## Probable acyl-CoA dehydrogenase (PA3972) in Pseudomonas aeruginosa

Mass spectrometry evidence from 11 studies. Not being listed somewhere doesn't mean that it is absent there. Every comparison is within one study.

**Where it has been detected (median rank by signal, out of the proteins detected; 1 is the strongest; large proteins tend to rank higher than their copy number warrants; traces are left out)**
* cultured cells [#760 of 3100 (8 studies, middle half 600 to 1000)]
* cultured cells (Pseudomonas aeruginosa with Pseudomonas phage phiKZ) [#1100 of 3000 (2 studies, 820 to 1300)]
* cultured cells (Pseudomonas aeruginosa with Pseudomonas phage WCHPA-P1) [#1300 of 3400 (1 study)]

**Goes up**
* hydrogen peroxide (2 h) vs untreated 2 h control — Pseudomonas aeruginosa clinical isolate LESB58 grown in cation-adjusted Mueller-Hinton broth — 2.2-fold (n=4)

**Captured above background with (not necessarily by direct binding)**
* DXPS-ABP 1 adduct pull-down vs biotin control — pull-downs from Pseudomonas aeruginosa PAO1 lysate with immobilized DXPS-ABP 1 adducts — 2.4-fold (n=3, technical repeats)